== Ferric enterobactin receptor PirA (pirA), Pseudomonas aeruginosa ==

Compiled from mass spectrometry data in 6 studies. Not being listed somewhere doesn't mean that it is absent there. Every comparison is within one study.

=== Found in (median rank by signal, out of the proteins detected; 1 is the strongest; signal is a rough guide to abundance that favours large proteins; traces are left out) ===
cultured cells — rank 1400 of 2800 (5 studies, 1000 to 2400)

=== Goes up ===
hydrogen peroxide (2 h) vs untreated 2 h control, in Pseudomonas aeruginosa clinical isolate LESB58 grown in cation-adjusted Mueller-Hinton broth: 1.7x (n=4)
carbenicillin (4 h) vs untreated 4 h control, in Pseudomonas aeruginosa clinical isolate LESB58 grown in cation-adjusted Mueller-Hinton broth: 2.1x (n=4)
hydrogen peroxide (2 h) vs untreated 2 h control, in Pseudomonas aeruginosa clinical isolate LESlike1 grown in cation-adjusted Mueller-Hinton broth: 3.4x (n=4)
nutrient-replete growth vs 48 h nitrogen starvation, in Pseudomonas aeruginosa UCBPP-PA14 cells in MOPS minimal medium: 1.7x (n=4)

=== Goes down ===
piperacillin (4 h) vs untreated 4 h control, in Pseudomonas aeruginosa clinical isolate LESB58 grown in cation-adjusted Mueller-Hinton broth: 1.7x (n=4)
10 µM D3 vs DMSO, in Pseudomonas aeruginosa PAO1 cells: 2.1x (n=4)